A0A140VK27 Leukotriene A(4) hydrolase, Homo sapiens

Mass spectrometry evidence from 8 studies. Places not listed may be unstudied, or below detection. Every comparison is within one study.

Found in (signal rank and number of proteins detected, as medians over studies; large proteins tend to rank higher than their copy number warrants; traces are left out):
coronary artery smooth muscle cells | no. 520 of 3600 (2 studies, 460 to 570)
craniopharyngioma | no. 820 of 5300 (1 study)
blood platelets | no. 1100 of 4100 (1 study)
liver microtissues | no. 750 of 1300 (1 study)
hTERT-BJ-5ta fibroblasts | no. 1300 of 2300 (1 study)

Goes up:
surface proteins of human monocyte-derived macrophages differentiated in culture from CD14+ blood monocytes | interferon gamma (M1 polarisation) vs M-CSF-only control | 1.7x (n=2)

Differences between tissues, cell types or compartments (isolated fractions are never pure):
laser-microdissected formalin-fixed paraffin-embedded lung sections from people with idiopathic pulmonary fibrosis | blood vessels vs alveoli | 2.4x lower (n=3)